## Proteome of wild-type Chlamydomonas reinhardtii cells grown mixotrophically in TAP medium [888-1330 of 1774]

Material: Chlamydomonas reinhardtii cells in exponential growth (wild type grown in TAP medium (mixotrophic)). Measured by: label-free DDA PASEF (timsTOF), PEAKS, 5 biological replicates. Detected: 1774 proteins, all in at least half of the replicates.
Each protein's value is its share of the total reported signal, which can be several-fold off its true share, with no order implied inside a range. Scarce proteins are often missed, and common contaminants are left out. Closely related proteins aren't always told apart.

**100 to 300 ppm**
CHLRE_01g005850v5 (Corrinoid adenosyltransferase MMAB)
CHLRE_01g022650v5 (Beta-ureidopropionase)
CHLRE_01g029650v5 (Vacuolar protein sorting-associated protein 35)
CHLRE_01g047700v5 (peptidylprolyl isomerase)
CHLRE_01g055420v5 (Serine/threonine-protein phosphatase 2A 55 kDa regulatory subunit B)
CHLRE_01g055453v5 (ACT domain-containing protein)
CHLRE_02g080700v5 (Uncharacterized protein)
CHLRE_02g084000v5 (Uncharacterized protein)
CHLRE_02g085950v5 (Uncharacterized protein)
CHLRE_02g093750v5 (Thioredoxin domain-containing protein)
CHLRE_02g098250v5 (DUF2470 domain-containing protein)
CHLRE_02g100200v5 (Mitochondrial NADH:ubiquinone oxidoreductase 19 kDa subunit)
CHLRE_03g144847v5 (Pyruvate kinase)
CHLRE_03g145647v5 (Uncharacterized protein)
CHLRE_03g145727v5 (tyrosine--tRNA ligase)
CHLRE_03g158800v5 (S-formylglutathione hydrolase)
CHLRE_03g172850v5 (Cysteine synthase)
CHLRE_03g176100v5 (Uncharacterized protein)
CHLRE_03g182450v5 (Uncharacterized protein)
CHLRE_03g204650v5 (Mitochondrial NADH:ubiquinone oxidoreductase 13 kDa subunit)
CHLRE_04g215600v5 (Thiol methyltransferase 2)
CHLRE_05g233305v5 (Uncharacterized protein)
CHLRE_05g237700v5 (Nucleolar protein 10)
CHLRE_05g242350v5 (P-type Ca(2+) transporter)
CHLRE_05g246900v5 (Sulfocyanin-like C-terminal domain-containing protein)
CHLRE_06g260950v5 (Uncharacterized protein)
CHLRE_06g261450v5 (Uncharacterized protein)
CHLRE_06g263300v5 (Peroxisomal biogenesis factor 11)
CHLRE_06g273500v5 (Apyrase)
CHLRE_06g278221v5 (Uncharacterized protein)
CHLRE_06g281600v5 (Uncharacterized protein)
CHLRE_06g292550v5 (Serine/threonine-protein phosphatase)
CHLRE_06g294450v5 (NADP-dependent oxidoreductase domain-containing protein)
CHLRE_06g302750v5 (Serine-threonine kinase receptor-associated protein)
CHLRE_07g312300v5 (Uncharacterized protein)
CHLRE_07g329700v5 (AAA+ ATPase domain-containing protein)
CHLRE_07g333900v5 (Putative NADH:ubiquinone oxidoreductase 12.5 kDa subunit)
CHLRE_08g365851v5 (Uncharacterized protein)
CHLRE_08g380201v5 (Uncharacterized protein)
CHLRE_09g389430v5 (phenylalanine--tRNA ligase)
CHLRE_09g394102v5 (Guanylate kinase 1)
CHLRE_09g402450v5 (26S proteasome regulatory subunit 6B homolog)
CHLRE_09g408300v5 (Uncharacterized protein)
CHLRE_10g420550v5 (C-terminal processing peptidase)
CHLRE_10g421600v5 (threonine--tRNA ligase)
CHLRE_10g422600v5 (NADH dehydrogenase [ubiquinone] flavoprotein 1, mitochondrial)
CHLRE_10g435300v5 (Probable M18 family aminopeptidase 2)
CHLRE_10g456100v5 (NAD(P)H dehydrogenase (quinone))
CHLRE_10g461950v5 (Proteasome subunit beta)
CHLRE_10g462250v5 (RRM domain-containing protein)
CHLRE_11g467350v5 (Acyl-coenzyme A oxidase)
CHLRE_11g467778v5 (uracil phosphoribosyltransferase)
CHLRE_11g476650v5 (pullulanase)
CHLRE_11g478100v5 (SnoaL-like domain-containing protein)
CHLRE_11g479050v5 (peptidylprolyl isomerase)
CHLRE_11g481500v5 (Uncharacterized protein)
CHLRE_12g484700v5 (Uncharacterized protein)
CHLRE_12g503300v5 (phosphoribosylaminoimidazole carboxylase)
CHLRE_12g503650v5 (Methyltransferase type 11 domain-containing protein)
CHLRE_12g508150v5 (Chromatin-remodelling complex ATPase ISWI2)
CHLRE_12g517100v5 (Chalcone-flavonone isomerase family protein)
CHLRE_12g524400v5 (HP domain-containing protein)
CHLRE_12g527050v5 (CRAL-TRIO domain-containing protein)
CHLRE_12g537000v5 (Cupin 2 conserved barrel domain-containing protein)
CHLRE_12g538100v5 (Uncharacterized protein)
CHLRE_12g542300v5 (Uncharacterized protein)
CHLRE_12g543350v5 (S-(hydroxymethyl)glutathione dehydrogenase)
CHLRE_12g555150v5 (Putative NADH:ubiquinone oxidoreductase 17.8 kDa subunit)
CHLRE_12g556250v5 (Uncharacterized protein)
CHLRE_12g558600v5 (Uncharacterized protein)
CHLRE_13g577900v5 (Chromatin target of PRMT1 protein C-terminal domain-containing protein)
CHLRE_13g578451v5 (leucine--tRNA ligase)
CHLRE_13g607050v5 (Sulfurtransferase)
CHLRE_13g608000v5 (NAD(P)-binding domain-containing protein)
CHLRE_14g612800v5 (Uncharacterized protein)
CHLRE_14g619166v5 (non-specific serine/threonine protein kinase)
CHLRE_14g625400v5 (AAA+ ATPase domain-containing protein)
CHLRE_14g626900v5 (Phosphomannomutase)
CHLRE_15g637761v5 (ABC transporter domain-containing protein)
CHLRE_15g641600v5 (DUF2237 domain-containing protein)
CHLRE_16g651550v5 (Uncharacterized protein)
CHLRE_16g663200v5 (cGMP-dependent protein kinase)
CHLRE_16g663500v5 (26S proteasome non-ATPase regulatory subunit 4 homolog)
CHLRE_16g670300v5 (Suppressor of forked domain-containing protein)
CHLRE_16g672300v5 (HMG box domain-containing protein)
CHLRE_16g672385v5 (histidinol-phosphate transaminase)
CHLRE_16g675500v5 (peptidylprolyl isomerase)
CHLRE_16g680700v5 (Uncharacterized protein)
CHLRE_16g685400v5 (Uncharacterized protein)
CHLRE_17g715250v5 (Biotin carboxyl carrier protein of acetyl-CoA carboxylase)
CHLRE_17g728100v5 (Peptidase M20 dimerisation domain-containing protein)

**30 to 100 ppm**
ALB3.2 (Inner membrane ALBINO3-like protein 2, chloroplastic)
CHLREDRAFT_190403 (Mitochondrial cardiolipin hydrolase)
CHLRE_01g000900v5 (Uncharacterized protein)
CHLRE_01g007600v5 (Chalcone-flavonone isomerase family protein)
CHLRE_01g007774v5 (RING-type domain-containing protein)
CHLRE_01g011100v5 (Terpene cyclase/mutase family member)
CHLRE_01g016528v5 (Probable bifunctional methylthioribulose-1-phosphate dehydratase/enolase-phosphatase E1)
CHLRE_01g019600v5 (Uncharacterized protein)
CHLRE_01g020350v5 (Uncharacterized protein)
CHLRE_01g024350v5 (Transmembrane 9 superfamily member)
CHLRE_01g025250v5 (riboflavin kinase)
CHLRE_01g026450v5 (RRM domain-containing protein)
CHLRE_01g027550v5 (Cytochrome P450)
CHLRE_01g030850v5 (Proteasome subunit alpha type)
CHLRE_01g032700v5 (Uncharacterized protein)
CHLRE_01g034000v5 (Importin N-terminal domain-containing protein)
CHLRE_01g038650v5 (RRM domain-containing protein)
CHLRE_01g042550v5 (ER membrane protein complex subunit 1)
CHLRE_01g046652v5 (tRNA-binding domain-containing protein)
CHLRE_01g047550v5 (Uncharacterized protein)
CHLRE_01g054150v5 (Thioredoxin reductase)
CHLRE_01g054800v5 (Paladin)
CHLRE_01g055408v5 (acetate--CoA ligase)
CHLRE_01g062172v5 (Histone H2B)
CHLRE_01g071662v5 (Acetyl-coenzyme A synthetase)
CHLRE_02g073650v5 (Pre-mRNA-processing factor 19)
CHLRE_02g073700v5 (Uroporphyrinogen decarboxylase)
CHLRE_02g077350v5 (Histidinol dehydrogenase, chloroplastic)
CHLRE_02g077750v5 (Flagellar associated protein)
CHLRE_02g078100v5 (Eukaryotic translation initiation factor 5B)
CHLRE_02g079600v5 (phenylalanine--tRNA ligase)
CHLRE_02g080900v5 (glutaredoxin-dependent peroxiredoxin)
CHLRE_02g084750v5 (RRM domain-containing protein)
CHLRE_02g086887v5 (Peptidase S59 domain-containing protein)
CHLRE_02g088400v5 (PDZ domain-containing protein)
CHLRE_02g091550v5 (Uncharacterized protein)
CHLRE_02g091700v5 (RIB72 protein)
CHLRE_02g093450v5 (fructose-bisphosphate aldolase)
CHLRE_02g095069v5 (Nuclear thiol peroxidase)
CHLRE_02g095122v5 (peptidylprolyl isomerase)
CHLRE_02g097550v5 (Transcriptional regulatory protein)
CHLRE_02g097800v5 (ABC transporter, multidrug resistance associated protein)
CHLRE_02g101950v5 (RRM domain-containing protein)
CHLRE_02g105500v5 (Peptidase M20 dimerisation domain-containing protein)
CHLRE_02g107300v5 (4-hydroxy-tetrahydrodipicolinate synthase)
CHLRE_02g107450v5 (sulfate adenylyltransferase)
CHLRE_02g111450v5 (Uncharacterized protein)
CHLRE_02g117500v5 (hexokinase)
CHLRE_02g118950v5 (Small ribosomal subunit protein uS17c)
CHLRE_02g119550v5 (Uncharacterized protein)
CHLRE_02g142200v5 (Glutathione S-transferase)
CHLRE_02g142352v5 (Aminoacyl-transfer RNA synthetases class-II family profile domain-containing protein)
CHLRE_02g143550v5 (Uncharacterized protein)
CHLRE_02g147100v5 (Uncharacterized protein)
CHLRE_02g147302v5 (Aminotransferase class I/classII large domain-containing protein)
CHLRE_03g145547v5 (NADH-cytochrome b5 reductase)
CHLRE_03g145747v5 (Chorismate synthase)
CHLRE_03g149250v5 (Isocitrate lyase)
CHLRE_03g160200v5 (procollagen-proline 4-dioxygenase)
CHLRE_03g161400v5 (Tryptophan synthase)
CHLRE_03g164000v5 (Uncharacterized protein)
CHLRE_03g164700v5 (Uncharacterized protein)
CHLRE_03g167250v5 (Uncharacterized protein)
CHLRE_03g169150v5 (RRM domain-containing protein)
CHLRE_03g169900v5 (CR008 protein)
CHLRE_03g171350v5 (Translocon Sec61/SecY plug domain-containing protein)
CHLRE_03g171950v5 (phosphoenolpyruvate carboxylase)
CHLRE_03g172500v5 (Ubiquinol oxidase)
CHLRE_03g176651v5 (MPN domain-containing protein)
CHLRE_03g177053v5 (TATA-binding protein interacting (TIP20) domain-containing protein)
CHLRE_03g178350v5 (EF-hand domain-containing protein)
CHLRE_03g180850v5 (Protein transport protein SEC23)
CHLRE_03g181250v5 (NAD(P)-binding domain-containing protein)
CHLRE_03g181300v5 (3-phosphoshikimate 1-carboxyvinyltransferase)
CHLRE_03g182600v5 (Uncharacterized protein)
CHLRE_03g182800v5 (alanine--glyoxylate transaminase)
CHLRE_03g183300v5 (CBM20 domain-containing protein)
CHLRE_03g183400v5 (Uncharacterized protein)
CHLRE_03g184250v5 (EF-hand domain-containing protein)
CHLRE_03g184700v5 (Peptidase C14 caspase domain-containing protein)
CHLRE_03g189500v5 (Uncharacterized protein)
CHLRE_03g193700v5 (AB hydrolase-1 domain-containing protein)
CHLRE_03g196550v5 (ABM domain-containing protein)
CHLRE_03g196900v5 (Uncharacterized protein)
CHLRE_03g199150v5 (NAD-dependent epimerase/dehydratase domain-containing protein)
CHLRE_03g199423v5 (Dihydroorotate dehydrogenase (quinone), mitochondrial)
CHLRE_03g199983v5 (Serine/threonine-protein phosphatase)
CHLRE_03g202950v5 (Calmodulin)
CHLRE_03g204350v5 (ATP-dependent Clp protease proteolytic subunit)
CHLRE_03g206750v5 (Uncharacterized protein)
CHLRE_03g213313v5 (Uncharacterized protein)
CHLRE_04g214501v5 (polyribonucleotide nucleotidyltransferase)
CHLRE_04g217910v5 (Uncharacterized protein)
CHLRE_04g220200v5 (RCK N-terminal domain-containing protein)
CHLRE_04g221400v5 (Uncharacterized protein)
CHLRE_04g224750v5 (Uncharacterized protein)
CHLRE_04g225900v5 (Uncharacterized protein)
CHLRE_05g232750v5 (non-specific serine/threonine protein kinase)
CHLRE_05g234652v5 (CobW C-terminal domain-containing protein)
CHLRE_05g240800v5 (Uncharacterized protein)
CHLRE_05g241850v5 (ATP citrate synthase)
CHLRE_05g242000v5 (Mg-protoporphyrin IX chelatase)
CHLRE_05g243050v5 (Thioredoxin domain-containing protein)
CHLRE_05g245158v5 (ArsA/GET3 Anion-transporting ATPase-like domain-containing protein)
CHLRE_06g250800v5 (WW domain-containing protein)
CHLRE_06g251000v5 (Uncharacterized protein)
CHLRE_06g251650v5 (SPX domain-containing protein)
CHLRE_06g255400v5 (Uncharacterized protein)
CHLRE_06g257150v5 (Uncharacterized protein)
CHLRE_06g261500v5 (GST N-terminal domain-containing protein)
CHLRE_06g262050v5 (Aldose 1-epimerase)
CHLRE_06g262850v5 (Uncharacterized protein)
CHLRE_06g262900v5 (Phosphofructokinase domain-containing protein)
CHLRE_06g264050v5 (Ysc84 actin-binding domain-containing protein)
CHLRE_06g271700v5 (Peptidase M20 dimerisation domain-containing protein)
CHLRE_06g273750v5 (ABC transporter domain-containing protein)
CHLRE_06g277100v5 (Saccharopine dehydrogenase NADP binding domain-containing protein)
CHLRE_06g278087v5 (DUF7605 domain-containing protein)
CHLRE_06g278225v5 (Uncharacterized protein)
CHLRE_06g279000v5 (Proteasome subunit beta)
CHLRE_06g279850v5 (NAD(P)-binding domain-containing protein)
CHLRE_06g280850v5 (Proteasome subunit beta)
CHLRE_06g280900v5 (Golgi SNAP receptor complex member 1)
CHLRE_06g281050v5 (Uncharacterized protein)
CHLRE_06g281150v5 (Uncharacterized protein)
CHLRE_06g282900v5 (Uncharacterized protein)
CHLRE_06g284550v5 (NusG-like N-terminal domain-containing protein)
CHLRE_06g291550v5 (Uncharacterized protein)
CHLRE_06g296250v5 (Lysine--tRNA ligase)
CHLRE_06g296600v5 (Lumazine-binding domain-containing protein)
CHLRE_06g299000v5 (Uncharacterized protein)
CHLRE_06g299650v5 (ATP-dependent Clp protease proteolytic subunit)
CHLRE_06g302700v5 (Uncharacterized protein)
CHLRE_06g303300v5 (Peptidyl-prolyl cis-trans isomerase CYP38-like PsbQ-like domain-containing protein)
CHLRE_06g304300v5 (Proteasome endopeptidase complex)
CHLRE_06g304800v5 (Epidermal growth factor receptor substrate 15)
CHLRE_06g306550v5 (Uncharacterized protein)
CHLRE_06g308350v5 (Serine/threonine-protein phosphatase)
CHLRE_06g308850v5 (Uncharacterized protein)
CHLRE_06g310950v5 (FAD dependent oxidoreductase domain-containing protein)
CHLRE_06g311850v5 (Haloacid dehalogenase-like hydrolase)
CHLRE_07g314150v5 (Zeta-carotene desaturase)
CHLRE_07g315150v5 (Uncharacterized protein)
CHLRE_07g315750v5 (Ketoreductase domain-containing protein)
CHLRE_07g318350v5 (Uncharacterized protein)
CHLRE_07g320600v5 (Uncharacterized protein)
CHLRE_07g325500v5 (magnesium chelatase)
CHLRE_07g326950v5 (tRNA-binding domain-containing protein)
CHLRE_07g329650v5 (DUF924 domain-containing protein)
CHLRE_07g330750v5 (Pherophorin domain-containing protein)
CHLRE_07g332450v5 (Thiamine pyrimidine synthase)
CHLRE_07g333150v5 (Uncharacterized protein)
CHLRE_07g333950v5 (SM/Sec1-family protein)
CHLRE_07g334900v5 (Methyl-accepting transducer domain-containing protein)
CHLRE_07g335300v5 (3-oxoacyl-[acyl-carrier-protein] synthase)
CHLRE_07g338451v5 (Fructose-1,6-bisphosphatase)
CHLRE_07g342250v5 (Prefoldin subunit 2)
CHLRE_07g342350v5 (Phosphodiesterase)
CHLRE_07g344350v5 (signal peptidase I)
CHLRE_07g345500v5 (Uncharacterized protein)
CHLRE_07g347100v5 (glucose-6-phosphate 1-epimerase)
CHLRE_07g352350v5 (AAA+ ATPase domain-containing protein)
CHLRE_07g352850v5 (Uncharacterized protein)
CHLRE_07g353550v5 (SUI1 domain-containing protein)
CHLRE_08g358522v5 (Peptidase C1A papain C-terminal domain-containing protein)
CHLRE_08g362650v5 (Uncharacterized protein)
CHLRE_08g368450v5 (Ribophorin II)
CHLRE_08g372800v5 (Splicing factor 3B subunit 3)
CHLRE_08g373100v5 (Cytochrome P450)
CHLRE_08g376100v5 (3'(2'),5'-bisphosphate nucleotidase 1)
CHLRE_08g378150v5 (Glucose-6-phosphate 1-dehydrogenase)
CHLRE_08g381702v5 (Succinate-semialdehyde dehydrogenase, mitochondrial)
CHLRE_08g382800v5 (Uncharacterized protein)
CHLRE_09g386200v5 (RNA-editing substrate-binding complex 6 protein domain-containing protein)
CHLRE_09g386700v5 (Kinesin-like protein)
CHLRE_09g393136v5 (ENTH domain-containing protein)
CHLRE_09g393543v5 (Uncharacterized protein)
CHLRE_09g395250v5 (Cilia- and flagella-associated protein 36)
CHLRE_09g395800v5 (Uncharacterized protein)
CHLRE_09g396500v5 (Sucrose phosphatase-like domain-containing protein)
CHLRE_09g399250v5 (SnoaL-like domain-containing protein)
CHLRE_09g401600v5 (DNA/RNA-binding protein Alba-like domain-containing protein)
CHLRE_09g403034v5 (Isochorismatase-like domain-containing protein)
CHLRE_09g405400v5 (Uncharacterized protein)
CHLRE_09g405450v5 (Uncharacterized protein)
CHLRE_09g407016v5 (CobW/HypB/UreG nucleotide-binding domain-containing protein)
CHLRE_09g407250v5 (Uncharacterized protein)
CHLRE_09g407600v5 (Thiaminase-2/PQQC domain-containing protein)
CHLRE_09g408000v5 (Uncharacterized protein)
CHLRE_09g409500v5 (DNA/RNA-binding protein Alba-like domain-containing protein)
CHLRE_09g415600v5 (CBM20 domain-containing protein)
CHLRE_10g419950v5 (SAM domain-containing protein)
CHLRE_10g421300v5 (Uncharacterized protein)
CHLRE_10g424400v5 (Proteasome subunit beta)
CHLRE_10g427250v5 (Profilin)
CHLRE_10g435850v5 (Ketopantoate reductase N-terminal domain-containing protein)
CHLRE_10g436350v5 (shikimate kinase)
CHLRE_10g439500v5 (Membrane-associated protein)
CHLRE_10g439550v5 (Oxidation resistance protein 1)
CHLRE_10g441200v5 (HTH La-type RNA-binding domain-containing protein)
CHLRE_10g442700v5 (RuvB-like helicase)
CHLRE_10g444800v5 (Uncharacterized protein)
CHLRE_10g450500v5 (CBM20 domain-containing protein)
CHLRE_10g452350v5 (Uncharacterized protein)
CHLRE_10g454150v5 (Maltose O-acetyltransferase)
CHLRE_10g459400v5 (Uncharacterized protein)
CHLRE_10g461900v5 (NADP-dependent oxidoreductase domain-containing protein)
CHLRE_10g462950v5 (Uncharacterized protein)
CHLRE_11g467699v5 (SM/Sec1-family protein)
CHLRE_11g467755v5 (NAD(P)-binding domain-containing protein)
CHLRE_11g467769v5 (Uncharacterized protein)
CHLRE_11g468356v5 (NUA/TPR/MLP1-2-like domain-containing protein)
CHLRE_11g468550v5 (V-type proton ATPase subunit G)
CHLRE_11g477200v5 (NmrA-like domain-containing protein)
CHLRE_11g478700v5 (peptidylprolyl isomerase)
CHLRE_11g481000v5 (Protein kinase domain-containing protein)
CHLRE_12g483650v5 (Protein kinase domain-containing protein)
CHLRE_12g484200v5 (Uncharacterized protein)
CHLRE_12g486050v5 (Uncharacterized protein)
CHLRE_12g489150v5 (SH2 domain-containing protein)
CHLRE_12g495300v5 (1-(5-phosphoribosyl)-5-[(5-phosphoribosylamino)methylideneamino] imidazole-4-carboxamide isomerase HISN3, chloroplastic)
CHLRE_12g498450v5 (RCC1-like domain-containing protein)
CHLRE_12g503450v5 (Uncharacterized protein)
CHLRE_12g510400v5 (Uncharacterized protein)
CHLRE_12g513150v5 (DEK-C domain-containing protein)
CHLRE_12g513950v5 (Uncharacterized protein)
CHLRE_12g517900v5 (Protein translocase subunit SecA)
CHLRE_12g520200v5 (CREG-like beta-barrel domain-containing protein)
CHLRE_12g522350v5 (Tryptophan--tRNA ligase, cytoplasmic)
CHLRE_12g523200v5 (Histone-binding protein RBBP4-like N-terminal domain-containing protein)
CHLRE_12g523300v5 (Dolichyl-diphosphooligosaccharide--protein glycosyltransferase subunit 1)
CHLRE_12g525200v5 (Nucleolar protein 56)
CHLRE_12g528700v5 (Uncharacterized protein)
CHLRE_12g529950v5 (MI domain-containing protein)
CHLRE_12g531100v5 (proteasome endopeptidase complex)
CHLRE_12g531450v5 (Hydroxyproline O-arabinosyltransferase-like domain-containing protein)
CHLRE_12g534250v5 (Plastid lipid-associated protein/fibrillin conserved domain-containing protein)
CHLRE_12g534350v5 (3-hydroxybutyryl-CoA dehydrogenase)
CHLRE_12g536800v5 (Uncharacterized protein)
CHLRE_12g537100v5 (valine--tRNA ligase)
CHLRE_12g537550v5 (Uncharacterized protein)
CHLRE_12g541550v5 (Ysc84 actin-binding domain-containing protein)
CHLRE_12g549350v5 (Uncharacterized protein)
CHLRE_12g549750v5 (non-specific serine/threonine protein kinase)
CHLRE_12g553250v5 (Phosphofructokinase domain-containing protein)
CHLRE_12g553700v5 (DSBA-like thioredoxin domain-containing protein)
CHLRE_12g554750v5 (Ubiquitin-like domain-containing protein)
CHLRE_12g554850v5 (Uncharacterized protein)
CHLRE_12g555450v5 (Inositol polyphosphate multikinase)
CHLRE_12g557800v5 (Programmed cell death protein 5)
CHLRE_12g559450v5 (C2 domain-containing protein)
CHLRE_12g560800v5 (Peptidase M20 dimerisation domain-containing protein)
CHLRE_12g561000v5 (PPIase cyclophilin-type domain-containing protein)
CHLRE_13g562550v5 (NADPH:adrenodoxin oxidoreductase, mitochondrial)
CHLRE_13g567700v5 (Histone H2A)
CHLRE_13g567800v5 (Serine/threonine protein phosphatase 2A regulatory subunit)
CHLRE_13g569500v5 (TauD/TfdA-like domain-containing protein)
CHLRE_13g571150v5 (Mitochondrial NADH:ubiquinone oxidoreductase 10 kDa subunit)
CHLRE_13g571700v5 (Calcium-dependent protein kinase)
CHLRE_13g577950v5 (Charged multivesicular body protein 5)
CHLRE_13g579950v5 (ER membrane protein complex subunit 2)
CHLRE_13g581450v5 (26S proteasome regulatory subunit RPN7)
CHLRE_13g586050v5 (Thioredoxin domain-containing protein)
CHLRE_13g592200v5 (glutamate synthase (NADH))
CHLRE_13g602350v5 (indole-3-glycerol-phosphate synthase)
CHLRE_13g607300v5 (Mitogen-activated protein kinase)
CHLRE_14g608850v5 (CSN8/PSMD8/EIF3K domain-containing protein)
CHLRE_14g611150v5 (Sm protein B)
CHLRE_14g613950v5 (ABC transporter domain-containing protein)
CHLRE_14g614100v5 (Dolichyl-diphosphooligosaccharide--protein glycosyltransferase 48 kDa subunit)
CHLRE_14g615000v5 (Peptide-methionine (R)-S-oxide reductase)
CHLRE_14g615950v5 (Elongation factor EF-3)
CHLRE_14g616250v5 (Coenzyme Q-binding protein COQ10 START domain-containing protein)
CHLRE_14g621751v5 (UTP-monosaccharide-1-phosphate uridylyltransferase)
CHLRE_14g623000v5 (Uncharacterized protein)
CHLRE_14g626200v5 (procollagen-proline 4-dioxygenase)
CHLRE_14g627850v5 (4-hydroxy-tetrahydrodipicolinate reductase)
CHLRE_15g636750v5 (Glutathione S-transferase)
CHLRE_15g640250v5 (60S ribosomal export protein NMD3)
CHLRE_15g641000v5 (RanBD1 domain-containing protein)
CHLRE_15g643600v5 (Iron-sulfur cluster assembly protein)
CHLRE_16g651750v5 (isoleucine--tRNA ligase)
CHLRE_16g657350v5 (Uncharacterized protein)
CHLRE_16g659350v5 (Uncharacterized protein)
CHLRE_16g659900v5 (Uncharacterized protein)
CHLRE_16g659950v5 (Uncharacterized protein)
CHLRE_16g660800v5 (Tim44-like domain-containing protein)
CHLRE_16g662300v5 (Sm domain-containing protein)
CHLRE_16g663450v5 (Uncharacterized protein)
CHLRE_16g665600v5 (non-specific serine/threonine protein kinase)
CHLRE_16g666301v5 (40S ribosomal protein S30)
CHLRE_16g669550v5 (cysteine-S-conjugate beta-lyase)
CHLRE_16g670973v5 (Uncharacterized protein)
CHLRE_16g673001v5 (Lipid desaturase domain-containing protein)
CHLRE_16g673953v5 (peptidylprolyl isomerase)
CHLRE_16g674250v5 (RRM domain-containing protein)
CHLRE_16g674800v5 (Plastid lipid-associated protein/fibrillin conserved domain-containing protein)
CHLRE_16g675637v5 (Small ubiquitin-related modifier)
CHLRE_16g675958v5 (Transmembrane 9 superfamily member)
CHLRE_16g678851v5 (PsbP C-terminal domain-containing protein)
CHLRE_16g679600v5 (U2A'/phosphoprotein 32 family A C-terminal domain-containing protein)
CHLRE_16g679800v5 (Dienelactone hydrolase domain-containing protein)
CHLRE_16g682100v5 (Ketoreductase domain-containing protein)
CHLRE_16g682900v5 (ATP-dependent Clp protease proteolytic subunit)
CHLRE_16g683550v5 (Methionine synthase reductase)
CHLRE_16g688302v5 (Uncharacterized protein)
CHLRE_16g689647v5 (Argonaute-like protein)
CHLRE_16g691552v5 (NADH:ubiquinone reductase (non-electrogenic))
CHLRE_16g692751v5 (Uncharacterized protein)
CHLRE_17g696250v5 (MI domain-containing protein)
CHLRE_17g697450v5 (Eukaryotic translation initiation factor 3 subunit L)
CHLRE_17g699000v5 (Phosphate acetyltransferase)
CHLRE_17g699900v5 (NADP-dependent oxidoreductase domain-containing protein)
CHLRE_17g702200v5 (Uncharacterized protein)
CHLRE_17g706800v5 (Isochorismatase-like domain-containing protein)
CHLRE_17g708750v5 (Uncharacterized protein)
CHLRE_17g708800v5 (Glutathione synthetase)
CHLRE_17g709850v5 (Probable acetate kinase)
CHLRE_17g717800v5 (Nuclear pore protein)
CHLRE_17g725550v5 (glucose-6-phosphate dehydrogenase (NADP(+)))
CHLRE_17g727100v5 (GYF domain-containing protein)
CHLRE_17g727300v5 (NADH:flavin oxidoreductase/NADH oxidase N-terminal domain-containing protein)
CHLRE_17g727950v5 (26S proteasome non-ATPase regulatory subunit 1 homolog)
CHLRE_17g731350v5 (Uncharacterized protein)
CHLRE_17g732250v5 (Uncharacterized protein)
CHLRE_17g733250v5 (peptidylprolyl isomerase)
CHLRE_17g733950v5 (Endonuclease/exonuclease/phosphatase domain-containing protein)
CHLRE_17g736650v5 (Aminopeptidase N)
CHLRE_17g741000v5 (Translocon-associated protein subunit alpha)
CHLRE_17g742450v5 (glutathione transferase)
CHLRE_18g748447v5 (NIF system FeS cluster assembly NifU C-terminal domain-containing protein)
CHLRE_19g751247v5 (ADP-ribosylation factor-like protein 2-binding protein)
CHLRE_36g759747v5 (Uncharacterized protein)
CHLRE_50g761397v5 (Pre-PUA domain-containing protein)
Cre01.g065822.t1.1
Cre02.g142850.t1.2
Cre03.g154350.t1.2
Cre05.g245450.t1.2
Cre06.g251600.t1.2
Cre06.g278163.t1.1
Cre07.g324200.t1.2
Cre07.g330200.t1.2
Cre08.g364650.t1.1
Cre12.g499500.t1.1
Cre16.g683050.t1.1
Cre17.g702150.t1.2
H4-I (Histone H4)
PRMT1 (Protein arginine N-methyltransferase 1)
PSAK (Photosystem I reaction center subunit psaK, chloroplastic)
RBCS2 (Ribulose bisphosphate carboxylase small subunit, chloroplastic 2)
SSNA1 (Microtubule nucleation factor SSNA1)
STT7 (Serine/threonine-protein kinase stt7, chloroplastic)